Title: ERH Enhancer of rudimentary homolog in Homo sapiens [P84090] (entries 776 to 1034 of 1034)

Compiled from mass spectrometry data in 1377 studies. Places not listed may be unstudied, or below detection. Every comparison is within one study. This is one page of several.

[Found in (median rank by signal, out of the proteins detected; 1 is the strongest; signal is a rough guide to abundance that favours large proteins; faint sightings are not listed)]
cardiac microtissue; no. 2100 of 3300 (1 study)
adrenal gland; no. 3000 of 6900 (2 studies, 3000 to 3100)
OE19 cells; no. 2100 of 3200 (1 study)
Purkinje cells; no. 2100 of 3400 (1 study)
muscle-tendon tissue; no. 2000 of 3000 (1 study)
giant cell tumor of bone cells; no. 3100 of 7000 (1 study)
melanoma; no. 3300 of 7300 (3 studies, 230 to 3600)
sperm; no. 2700 of 5000 (3 studies, 2400 to 5100)
osteoblasts; no. 3300 of 7100 (1 study)
pleura; no. 2900 of 5500 (1 study)
kidney tubulointerstitium; no. 3200 of 6800 (1 study)
KM12C cells; no. 3200 of 6800 (1 study)
LM2 cells; no. 3400 of 7400 (1 study)
synovial membrane; no. 3300 of 7000 (1 study)
occipital cortex; no. 2500 of 3800 (1 study)
HCCLM3 cells; no. 3100 of 5800 (1 study)
aortic smooth muscle cells; no. 2900 of 5300 (1 study)
iPSC-derived cardioids; no. 2800 of 4600 (1 study)
bone marrow stromal stem cells; no. 2500 of 3700 (1 study)
carotid atherosclerotic plaque; no. 2800 of 4400 (1 study)
pancreatic stroma; no. 3200 of 5300 (1 study)
placenta barrier model; no. 3800 of 7000 (1 study)
JJN-3 cells; no. 4200 of 8400 (1 study)
exocrine pancreas parenchyma; no. 3600 of 5900 (1 study)
soleus muscle; no. 3600 of 5800 (1 study)
NCI-H929 cells; no. 4500 of 8500 (1 study)
thoracic aorta; no. 4100 of 6800 (1 study)

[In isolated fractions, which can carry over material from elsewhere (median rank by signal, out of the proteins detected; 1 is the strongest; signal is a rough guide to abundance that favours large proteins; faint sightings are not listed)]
HEK293 cells, Sarkosyl-soluble fraction; no. 16 of 3300 (1 study)
MDA-MB-231 cells, nucleus; no. 40 of 4600 (1 study)
coronary artery endothelial cells, nucleus; no. 21 of 1200 (1 study)
MDS-L cells, nucleus; no. 53 of 2400 (1 study)
SU-DHL-5 cells, chromatin; no. 71 of 3400 (1 study)
HEK293 cells, nucleoplasm; no. 82 of 3700 (2 studies, 29 to 140)
breast cancer cell lines, culture medium; no. 54 of 1500 (1 study)
HEK293F cells, nucleus; no. 100 of 5100 (1 study)
A549 cells, nucleus; no. 62 of 1500 (1 study)
HD-MB03 cells, nucleus; no. 74 of 2200 (1 study)
HEK293 cells, exported nanoparticle-condensate complexes; no. 81 of 2500 (1 study)
foreskin fibroblasts, nucleus; no. 110 of 4500 (1 study)
KBM-7 cells, chromatin; no. 110 of 3200 (1 study)
neuroblastoma tumoroids, culture medium; no. 76 of 1200 (1 study)
HAP1 cells, nucleus; no. 130 of 2400 (1 study)
NGP cells, plasma membrane; no. 200 of 5500 (1 study)
BLaER1 cells, chromatin; no. 190 of 4800 (1 study)
LS1034 cells, culture medium; no. 220 of 5700 (1 study)
iPSC-derived motor neurons, synaptosomes; no. 180 of 3300 (1 study)
HCT116 cells, nucleus; no. 180 of 3100 (2 studies, 73 to 280)
naive pluripotent stem cells, chromatin; no. 240 of 5600 (1 study)
16HBE14o- cells, microvesicles; no. 210 of 3800 (1 study)
THP-1 macrophages, culture medium; no. 120 of 1200 (1 study)
MEG-01 cells, secretome; no. 170 of 2300 (1 study)
BxPC-3 cells, culture medium; no. 180 of 2600 (1 study)
rhabdomyosarcoma cells, membranes; no. 250 of 4500 (1 study)
U2OS cells, nucleus; no. 190 of 2300 (2 studies, 56 to 320)
U2OS cells, microtubule-enriched residue; no. 230 of 2800 (1 study)
MCF-7 cells, culture medium; no. 100 of 580 (1 study)
Huh7 cells, polysomes (Homo sapiens with Poliovirus); no. 140 of 990 (1 study)
Man-13 embryonic stem cells, culture medium; no. 220 of 2300 (1 study)
Huh7 cells, polysomes; no. 140 of 990 (1 study)
Huh7 cells, polysomes (Homo sapiens with Dengue virus); no. 150 of 880 (1 study)
HCT116 cells, cytoplasm; no. 290 of 3200 (1 study)
U-87 MG cells, histones; no. 92 of 320 (1 study)
Huh7 cells, polysomes (Homo sapiens with Zika virus); no. 160 of 960 (1 study)
pancreatic ductal adenocarcinoma cells, secretome; no. 290 of 3100 (1 study)
SW480 cells, culture medium; no. 330 of 3700 (2 studies, 76 to 590)
induced pluripotent stem cells, culture medium; no. 220 of 1600 (1 study)
pancreatic cells, culture medium; no. 110 of 370 (1 study)
fibroblasts, culture medium; no. 110 of 400 (1 study)
Expi293F cells, ribosomes; no. 120 of 410 (1 study)
U2OS cells, chromatin; no. 360 of 3600 (2 studies, 180 to 550)
HCT116 cells, nucleoli; no. 190 of 970 (1 study)
WI-26 fibroblasts, culture medium; no. 280 of 2000 (1 study)
NLF cells, plasma membrane; no. 430 of 4300 (1 study)
retina, extracellular vesicles; no. 240 of 1300 (1 study)
myeloma plasma cells, cell surface; no. 300 of 2000 (1 study)
HCT116 cells, culture medium; no. 330 of 2400 (2 studies, 170 to 480)
HEK293 cells, extracellular vesicles; no. 190 of 770 (1 study)
U937 cells, culture medium; no. 320 of 2100 (1 study)
myotubes, culture medium; no. 350 of 2500 (1 study)
IMR-5 cells, plasma membrane; no. 480 of 4500 (1 study)
RS4;11 cells, cell surface; no. 170 of 570 (1 study)
LN-308 cells, culture medium; no. 240 of 1100 (1 study)
REH cells, nucleus; no. 280 of 1400 (1 study)
AMO-1 cells, cell surface; no. 410 of 2800 (2 studies, 400 to 410)
tumoroids, culture medium; no. 210 of 760 (1 study)
HaCaT cells, culture medium; no. 280 of 1300 (1 study)
HEK293 cells, cytosol; no. 470 of 3500 (1 study)
MDA-MB-231 cells, membranes; no. 530 of 4300 (1 study)
MDA-MB-231 cells, cytosol; no. 520 of 4200 (1 study)
pancreatic cancer cell lines, nucleus; no. 430 of 2800 (1 study)
Jurkat cells, SMA-resistant membranes; no. 320 of 1500 (1 study)
HEK293T cells, extracellular vesicles; no. 540 of 4200 (1 study)
fibroblasts, nucleus (Homo sapiens with Murine respirovirus); no. 690 of 6600 (1 study)
MCF7 cells, nucleus; no. 270 of 980 (1 study)
KG-1a cells, SMA-resistant membranes; no. 460 of 2700 (1 study)
16HBE14o- cells, extracellular vesicles; no. 300 of 1200 (1 study)
NBL-S cells, plasma membrane; no. 620 of 4800 (1 study)
brain microvascular endothelial cells, culture medium; no. 370 of 1700 (1 study)
HEK293T cells, gel filtration complex fractions; no. 350 of 1500 (1 study)
COLO 205 cells, culture medium; no. 430 of 2200 (1 study)
H1299 cells, nuclear inclusions; no. 540 of 3300 (1 study)
fibroblasts, nucleus; no. 760 of 6600 (1 study)
MIA PaCa-2 cells, culture medium; no. 480 of 2600 (2 studies, 400 to 560)
H1975 cells, culture medium; no. 320 of 1200 (1 study)
HS-5 cells, culture medium; no. 410 of 1900 (1 study)
16HBE14o- cells, microvesicles (Homo sapiens with Mycobacteroides abscessus); no. 640 of 4500 (1 study)
LoVo cells, culture medium; no. 450 of 2100 (1 study)
Caco-2 cells, culture medium; no. 450 of 2100 (2 studies, 380 to 510)
prostate cancer cells, culture medium; no. 600 of 3600 (2 studies, 220 to 990)
apoptotic bodies, extracellular vesicles; no. 480 of 2200 (1 study)
SK-N-BE(2)-C cells, plasma membrane; no. 720 of 4900 (1 study)
THP-1 cells, culture medium; no. 460 of 2000 (1 study)
RKO cells, culture medium; no. 500 of 2200 (1 study)
SH-SY5Y cells, cell surface; no. 510 of 2300 (1 study)
RPMI 8226 cells, cell surface; no. 460 of 1700 (1 study)
KM12L4a cells, culture medium; no. 590 of 2700 (1 study)
BEAS-2B cells, nucleus; no. 690 of 3600 (1 study)
MM.1S cells, cell surface; no. 630 of 2900 (1 study)
MIA PaCa-2 cells, membranes; no. 560 of 2300 (1 study)
SK-N-AS cells, plasma membrane; no. 780 of 4400 (1 study)
iPSC-derived cardiac fibroblast matrix, decellularized extracellular matrix; no. 900 of 5700 (1 study)
dental pulp stem cells, culture medium; no. 570 of 2300 (1 study)
glioblastoma cells, culture medium; no. 590 of 2300 (2 studies, 580 to 590)
HNSCC cell lines, culture medium; no. 670 of 3000 (1 study)
MDA-MB-468 cells, culture medium; no. 630 of 2400 (1 study)
cerebral cortex, microvessels; no. 1000 of 6100 (1 study)
lung, soluble fraction; no. 630 of 2300 (1 study)
NCI-H358 tumoroids, extracellular matrix extract; no. 670 of 2500 (1 study)
HEK293T cells, mitochondria; no. 720 of 2700 (1 study)
SH-SY5Y cells, plasma membrane; no. 950 of 4600 (1 study)
PANC-1 cells, culture medium; no. 750 of 2800 (1 study)
U2OS cells, mitochondria-enriched membranes; no. 900 of 3900 (1 study)
Kelly cells, plasma membrane; no. 850 of 3400 (1 study)
retina, RIPA buffer extract; no. 1000 of 4600 (1 study)
U2OS cells, mitochondrial membranes; no. 910 of 3600 (1 study)
myoblasts, membranes; no. 850 of 3000 (1 study)
induced pluripotent stem cells, mitochondria-enriched membranes; no. 900 of 3300 (1 study)
HEK293T cells, microsomes; no. 1300 of 6400 (1 study)
hippocampus, lysis buffer extract; no. 1100 of 4300 (1 study)
Huh7 cells, nucleus; no. 1100 of 4200 (1 study)
retina, lysis buffer extract; no. 1100 of 4400 (1 study)
pancreatic cancer cell lines, culture medium; no. 1100 of 4100 (1 study)
RPE1 cells, chromatin; no. 1200 of 4600 (1 study)
HEK293 cells, chromatin; no. 1200 of 4500 (1 study)
HCT116 cells, membranes; no. 1100 of 3800 (1 study)
lung cancer cell lines, culture medium; no. 1200 of 4100 (1 study)
engineered vascular tissue, soluble extract; no. 1700 of 8100 (1 study)
neuroblastoma xenograft, plasma membrane; no. 1200 of 4300 (1 study)
engineered vascular tissue, ECM-enriched extract (guanidine); no. 1700 of 7800 (1 study)
IMR-90 cells, insoluble fraction; no. 1600 of 7300 (1 study)
IMR-90 cells, soluble fraction; no. 2000 of 7100 (1 study)

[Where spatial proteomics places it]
nucleus; U2OS cells, NCI-H1975 cells, liver, HEK293 cells, SGBS adipocytes, SGBS preadipocytes, THP-1 cells, iNeurons
high-density nucleosol, including ribosome; HCC827 cells, MCF7 cells, U251 cells

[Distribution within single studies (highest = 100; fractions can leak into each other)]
bone cancer cell lines 100, haematopoietic and lymphoid cancer cell lines 90, upper aerodigestive tract cancer cell lines 86, endometrium cancer cell lines 72, down to pleura cancer cell lines 32
embryoid bodies 100, induced pluripotent stem cells 74, foreskin fibroblasts 52
embryoid bodies 100, embryonic stem cells 91, foreskin fibroblasts 51
Kasumi-1 cells 100, Mono-Mac-6 cells 90, THP-1 cells 87, KG-1 cells 86, down to HL-60 cells 43
stromal vascular fraction 100, white adipose tissue 58, adipocytes 49
U2OS cells 100, HCT116 cells 78, HEK293T cells 68, RPE1 cells 48
PH5CH hepatocytes 100, SNU-387 cells 91, HLE cells 84, Huh7 cells 82, down to PLC/PRF/5 cells 26
AsPC-1 cells 100, Panc 10.05 cells 96, PANC-1 cells 96, HPAC cells 38, down to SW1990 cells 26
PH5CH-LTm cells 100, PH5CH cells 96, SNU-387 cells 89, PH5CM-LTb1 cells 87, down to PLC/PRF/5 cells 25
fractions of neural stem cells: nucleus 100, whole 48, cytosol 22
fractions of HEK293T cells: microsomes 100, SEC61b-positive ER membrane vesicles 69, whole 48
fractions of MDA-MB-231 cells: blebbisomes 100, large extracellular vesicles 99, small extracellular vesicles 47, motile vesicles 39

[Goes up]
3D culture vs 2D adherent culture, control shGFP cells, in human A673 Ewing sarcoma cells: 1.6× (n=3)
doxycycline-induced EWSR1-FLI1 knockdown vs untreated, in human A673 Ewing sarcoma cells with doxycycline-inducible EWSR1-FLI1 shRNA: 1.6× (n=3)
24 h after induction vs uninduced, both DMSO vehicle, in chromatin fraction of human BLaER1 cells: 1.5× (n=3)
triple-negative breast tumor vs matched adjacent non-tumor tissue, in surgically resected breast tissue from patients with triple-negative breast cancer: 1.9× (n=9)
iTreg vs Th0 polarization, both at 5 days, in human CD4+ T cells isolated from blood and cultured in vitro: 1.5× (n=3)
interferon gamma (600 ng/ml, 48 h) vs DMSO vehicle control, in colorectal cancer patient-derived organoid cells expanded in culture: 1.6× (n=3)
embryoid bodies vs iPSCs, in embryoid bodies differentiated from human hi12 iPSCs vs human hi12 induced pluripotent stem cells: 1.3× (n=3)
neoplastic parenchyma vs histologically healthy acinar parenchyma, in microdissected parenchymal regions of pancreas from pancreatic ductal adenocarcinoma patients: 2× (n=9)
cPDS vs untreated, in human HEK293T cells: 2.4× (n=5)
10 µM tebufenpyrad vs DMSO solvent control, 8 h, in culture medium of differentiated human HepaRG cells: 3.3× (n=3)
MERS-CoV infection (24 h) vs mock, in human Huh7 hepatoma cells: 1.3× (n=3)
day 1 vs day 0 of neuronal differentiation, in H9 human embryonic stem cells differentiating into induced neurons by NGN2 induction: 1.4× (n=2)
day 2 vs day 0 of neuronal differentiation, in H9 human embryonic stem cells differentiating into induced neurons by NGN2 induction: 1.6× (n=2)
day 4 vs day 0 of neuronal differentiation, in H9 human embryonic stem cells differentiating into induced neurons by NGN2 induction: 1.8× (n=2)
day 6 vs day 0 of neuronal differentiation, in H9 human embryonic stem cells differentiating into induced neurons by NGN2 induction: 2× (n=2); this study has 3 more such comparisons
iPSC 201B7 vs parental dermal fibroblasts, in human induced pluripotent stem cells 201B7 vs human dermal fibroblasts HDF1388 in culture: 1.8× (n=3)
lesional psoriasis skin vs healthy control skin, in laser-microdissected inner epidermis (excluding stratum corneum) of human skin biopsies: 1.5× (n=8)
JC polyomavirus infection (day 14) vs mock infection, in small extracellular vesicles from the supernatant of human iPSC-derived astrocytes: 1.8× (n=4)
day 5 vs day 0 of doxycycline-induced NGN3 differentiation, in human NGN3-inducible iPSC-derived neurons (NGN3m line) differentiated in culture: 1.7× (n=3)
day 7 of differentiation vs day 0 iPSCs, in human Ff-I01 iPSCs differentiated into hepatocyte-like cells in 2D culture: 1.3× (n=3)
activation for 6 h vs unstimulated, in human Jurkat T cells: 1.7× (n=3)
formalin-fixed paraffin-embedded vs fresh frozen preservation, in WHO grade I meningioma tumour tissue from patients: 2.8× (n=8)
E14 (1 µM, 18 h) vs DMSO, in human MM.1S multiple myeloma cells: 1.6× (n=4)
100 nM crenolanib vs DMSO control, in human MOLM-14 acute myeloid leukemia cells: 1.4× (n=3)
crenolanib plus HPI-1 combination vs DMSO control, in human MOLM-14 acute myeloid leukemia cells: 1.4× (n=3)
acinar cell carcinoma vs normal, in formalin-fixed paraffin-embedded pancreas tissue from people: 1.6× (n=9)
pancreatoblastoma vs normal, in formalin-fixed paraffin-embedded pancreas tissue from people: 3× (n=9)
olaparib plus abiraterone (24 h) vs untreated, in patient-derived organoids from metastatic prostate cancer (line B110L): 1.7× (n=2)
10 µM TBBPS vs DMSO (8 days), in in vitro differentiated human SGBS adipocytes: 2.2× (n=4)
10 µM TCBPS vs DMSO (8 days), in in vitro differentiated human SGBS adipocytes: 1.8× (n=4)
periprosthetic joint infection vs non-infectious arthroplasty failure, in sonicate fluid from arthroplasty components removed at revision surgery from people: 1.9× (n=24)
4 days vs 0 min of differentiation, in human pluripotent stem cells differentiating into cerebral organoids: 1.3× (n=4)
FB23-2 (8 µM, 24 h) vs DMSO, in patient-derived SU-DIPGXIII diffuse midline glioma cells: 1.5× (n=3)
hypoxia vs normoxia, both at pH 7.4, in human SW1222 colorectal cancer cells: 2.6× (n=3)
oxaliplatin vs untreated, both with OGT knockdown, in human SW620 colorectal cancer cells: 1.6× (n=3)
early-onset Alzheimer's disease vs age-matched cognitively unimpaired younger controls, in post-mortem middle temporal lobe grey matter from human donors: 2.1× (n=11)
TNF plus Smac mimetic plus IDN-6556 (7 h) vs untreated, in culture supernatant of human U937 cells: 1.7× (n=4)

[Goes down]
PeS-9 (4 µM, 48 h) vs DMSO vehicle, in human 22Rv1 prostate cancer cells: 1.7× (n=3)
novel reassortant OROV infection vs mock, in brain organoids derived from human induced pluripotent stem cells: 1.7× (n=3)
day 70 vs day 0 of differentiation, in human cerebral organoids derived from stem cells: 1.6× (n=4)
day 120 vs day 0 of differentiation, in human cerebral organoids derived from stem cells: 1.9× (n=4)
cortical organoids (IDMA medium) vs undifferentiated iPSCs, in 10-week cortical organoids differentiated from human induced pluripotent stem cells vs human induced pluripotent stem cells (UCLiOO017-A-1 line): quantified only in iPSC (n=3)
rosiglitazone vs solvent control, in adipocytes differentiated in culture from stromal vascular fraction cells of human subcutaneous adipose tissue: 2.9× (n=7)
ATP5PD knockout vs wild type, in human HEK293T cells: 1.8× (n=3)
day 12 of hepatogenic differentiation vs day 0 undifferentiated, in human induced pluripotent stem cells undergoing hepatogenic differentiation: 1.9× (n=4)
day 12 of HC3X differentiation vs day 0 undifferentiated, in human induced pluripotent stem cells undergoing hepatogenic differentiation: 2.4× (n=4)
day 20 of HC3X differentiation vs day 0 undifferentiated, in human induced pluripotent stem cells undergoing hepatogenic differentiation: 2.3× (n=4)
simvastatin (25 µM, 48 h) vs vehicle control, in human HepG2 cells: 2.3× (n=3, technical repeats)
25 µM mitragynine (24 h) vs DMSO vehicle, in human HT-29 colorectal adenocarcinoma cells: 1.7× (n=5)
Zika virus infection vs mock, in empty-vector control cells, in human Huh7.5 hepatoma cells transduced with lentivirus: 2.3× (n=4)
Ngn2-induced neurons (18 days) vs hiPSCs, in human hiPSC-derived Ngn2-induced neurons vs human hiPSCs: 1.9× (n=2)
FAM134A/B/C and TEX264 quadruple knockout vs wild type, in day-12 induced neurons derived from human H9 embryonic stem cells: 1.6× (n=3)
day 15 vs day 9 of differentiation, in human iPSC-derived NGN2-induced glial-free excitatory neurons (igNeurons) differentiated from iPSCs: 1.7× (n=3)
day 40 neurons vs undifferentiated iPSCs, in human iPSC-derived NGN2-induced glial-free excitatory neurons (igNeurons) differentiated from iPSCs: 2.8× (n=3)
day 14 of neuronal induction vs undifferentiated iPSCs, in human iPSC-derived cells carrying doxycycline-inducible NGN2, cultured feeder-free: 1.6× (n=3)
day 21 of differentiation vs day 0 iPSCs, in human Ff-I01 iPSCs differentiated into hepatocyte-like cells in 2D culture: 1.4× (n=3)
MYLIP knockdown vs non-targeting control, in lysosomes isolated by Lyso-IP from human K562 CRISPRi cells (total lysosomal extract): 1.7× (n=3)
ATP6V1E1 knockdown vs non-targeting control, in lysosomes isolated by Lyso-IP from human K562 CRISPRi cells (total lysosomal extract): 2.9× (n=3)
day 34 vs day 22 of differentiation, in kidney organoids differentiated from human induced pluripotent stem cells: 2× (n=3)
recurrence vs non-recurrence of hepatocellular carcinoma, in distant normal liver tissue (>5 cm from tumour edge) of hepatocellular carcinoma patients: 1.9× (n=3)
fibrotic honeycomb airways vs non-fibrotic control airways, in airway cells laser-microdissected from human lung tissue sections: 2.9× (n=6)
co-culture with neural progenitor cells vs spheroids alone, in human MCF-7 breast cancer cells FACS-sorted from 3D spheroids: 2.4× (n=4)
fixed for 24 h (1) vs fresh, in single human MDA cells: 1.6× (n=19)
palbociclib (7 days) vs DMSO, in serum-containing medium, in human MDA-MB-231 breast cancer cells: 1.7× (n=2)
palbociclib (7 days) vs DMSO, serum-free medium for the last 24 h, in human MDA-MB-231 breast cancer cells: 1.5× (n=3)
day 8 vs day 0 of neuronal induction, 2D culture, in human ReNcell neural stem cells differentiated into neurons: 1.4× (n=2)
day 18 vs day 0 of neuronal induction, 2D culture, in human ReNcell neural stem cells differentiated into neurons: 1.9× (n=2)
day 8 vs day 0 of neuronal induction, 3D culture, in human ReNcell neural stem cells differentiated into neurons: 1.9× (n=2)
day 18 vs day 0 of neuronal induction, 3D culture, in human ReNcell neural stem cells differentiated into neurons: 2.7× (n=2)
DOT1L inhibitor plus EZH2 inhibitor vs DMSO, in human SU-DHL-6 diffuse large B cell lymphoma cells: 1.6× (n=4)

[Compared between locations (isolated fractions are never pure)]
embryonal carcinoma cells vs foreskin fibroblasts, in Homo sapiens: 1.6× higher (n=3)
primary adipocytes vs stromal vascular fraction, in Homo sapiens: 2× lower (n=7)
amniotic mesenchymal stem cell medium vs amniotic epithelial cell medium, in Homo sapiens culture medium: quantified only in hAMSC medium (n=3)
nucleus vs cytosol, resting cells, in Homo sapiens CD4+ T cells: 11× higher (n=3)
isolated cerebral vessels vs bulk cortical tissue, in cortical brain tissue of healthy adult humans: 10× higher (n=4)
nucleus vs cytoplasm in mock-infected cells, in Homo sapiens cultured cells: 63× higher (n=4)
embryonic stem cells vs foreskin fibroblasts, in Homo sapiens: 1.8× higher (n=3)
fibroblasts vs iPSCs, in Homo sapiens: 1.4× lower (n=3)
foreskin fibroblasts vs H9 embryonic stem cells, in Homo sapiens: 1.4× lower (n=3)
foreskin fibroblasts vs HS980 embryonic stem cells, in Homo sapiens: 1.8× lower (n=3)
nuclear vs cytoplasmic fraction, mock-infected, in Homo sapiens foreskin fibroblasts: 48× higher (n=3)
nuclear fraction vs cytoplasmic fraction, in Homo sapiens HEK293F cells: 110× higher (n=4)
microsomes vs cell lysate, in human HEK293T cells expressing cleavable epitope-tagged REEP5: 1.6× higher (n=3)
microsomes vs cell lysate, in human HEK293T cells expressing cleavable epitope-tagged SEC61b: 2× higher (n=3)
HepG2 cells vs PH5CH hepatocytes, in Homo sapiens: 2× lower (n=3)
low-density vs normal-density neutrophils, both from G-CSF-treated donors, in Homo sapiens: 2.2× higher (n=6)
nucleus vs whole cell input, in human neural stem cells: 2× higher (n=4)
nucleus vs cytosol, in human neural stem cells: 4.5× higher (n=4)
PC3 vs 22RV1 cells, both vehicle controls in full medium, in Homo sapiens: 3.7× lower (n=2)
small extracellular vesicles vs cell lysate, in human SW480 colorectal cancer cells: quantified only in SW480 lysate (n=3)
small membrane-bound remnants vs cell lysate, in human SW480 colorectal cancer cells: quantified only in SW480 lysate (n=3)
small membrane-bound remnants vs cell lysate, in human SW620 colorectal cancer cells: 7.2× lower (n=3)

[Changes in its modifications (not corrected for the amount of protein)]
K41 ubiquitination (GlyGly-Lys) (P84090): SARS-CoV-2 infection (24 h) vs mock, in human A549-ACE2 cells: 2× lower (n=4)
S2 phosphorylation (P84090): DYRK1B-SFB overexpression (doxycycline, 36 h) vs DYRK1B control line, in human RPE1 epithelial cells: 4.1× higher (n=2)